Title: AP-2 complex subunit alpha, putative (PF3D7_0617100) in Plasmodium falciparum

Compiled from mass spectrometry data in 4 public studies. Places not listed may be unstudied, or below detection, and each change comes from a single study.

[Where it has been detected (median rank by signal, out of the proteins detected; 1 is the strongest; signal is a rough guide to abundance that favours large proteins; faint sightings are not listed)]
* gametocytes | #490 of 4300 (1 study)
* cultured cells (Plasmodium falciparum with Homo sapiens) | #950 of 2500 (1 study)
* asexual blood stage (Plasmodium falciparum with Homo sapiens) | #1600 of 5900 (1 study)
* cultured cells | #1300 of 3800 (2 studies, 1100 to 1600)